## Mus musculus Zinc finger protein 28 (Zfp28)

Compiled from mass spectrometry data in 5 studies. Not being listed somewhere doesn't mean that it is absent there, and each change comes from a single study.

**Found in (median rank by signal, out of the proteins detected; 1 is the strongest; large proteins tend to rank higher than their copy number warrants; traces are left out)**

Pfa1 embryonic fibroblasts — #1900 of 2800 (1 study)
embryonic stem cells — #3300 of 5300 (2 studies, 3100 to 3400)

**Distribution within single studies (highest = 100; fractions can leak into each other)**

brain 100, kidney 15, liver 9

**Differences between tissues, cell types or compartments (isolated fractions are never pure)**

Mus musculus; cerebellum vs frontal cortex: 1.7x higher (n=8)
Mus musculus; kidney vs brain: 6.5x lower (n=2)
Mus musculus; liver vs brain: 11x lower (n=2)